## Glycine max 4CL2 – 4-coumarate:CoA ligase isoenzyme 2

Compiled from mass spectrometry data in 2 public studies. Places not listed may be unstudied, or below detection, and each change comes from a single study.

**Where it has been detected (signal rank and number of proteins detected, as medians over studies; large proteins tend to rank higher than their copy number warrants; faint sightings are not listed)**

root [#1200 of 5500 (1 study)]
leaf [#3700 of 7200 (1 study)]

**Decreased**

flooding (2 days) vs non-flooded, in wild type, in roots including hypocotyl of 4-day-old soybean seedlings, cultivar Enrei: 1.5x (n=3)